== DnaJ homolog subfamily B member 6 (DNAJB6) in Bos taurus [Q0III6] ==

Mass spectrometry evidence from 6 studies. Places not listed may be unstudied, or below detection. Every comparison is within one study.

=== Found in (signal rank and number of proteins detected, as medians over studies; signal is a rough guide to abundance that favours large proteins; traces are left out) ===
embryo  rank 830 of 1700 (1 study)
blastocyst  rank 920 of 2000 (1 study)
4-6 cell embryo  rank 850 of 1600 (1 study)
8-12 cell embryo  rank 840 of 1600 (1 study)
sperm  rank 950 of 1700 (3 studies, 710 to 1200)

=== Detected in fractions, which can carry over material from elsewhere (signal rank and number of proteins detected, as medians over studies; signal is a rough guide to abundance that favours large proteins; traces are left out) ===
seminal plasma, extracellular vesicles  rank 310 of 1800 (1 study)

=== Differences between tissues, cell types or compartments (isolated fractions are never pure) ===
outer cortex region 1 vs outer cortex region 2 [insoluble fraction of lens cortex fiber cells from bovine lenses]: 2x lower (n=4)
outer cortex region 2 vs inner cortex [insoluble fraction of lens cortex fiber cells from bovine lenses]: 2.5x higher (n=4)